**GINS3 (DNA replication complex GINS protein PSF3), Sus scrofa [A0A4X1UVK0]**

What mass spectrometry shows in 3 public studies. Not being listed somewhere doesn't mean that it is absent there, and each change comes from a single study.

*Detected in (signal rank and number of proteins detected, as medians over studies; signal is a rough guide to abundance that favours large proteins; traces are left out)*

• peripheral blood mononuclear cells: no. 1500 of 2800 (1 study)
• pancreas: no. 4100 of 6000 (1 study)
• pancreatic ductal organoids: no. 5100 of 8300 (1 study)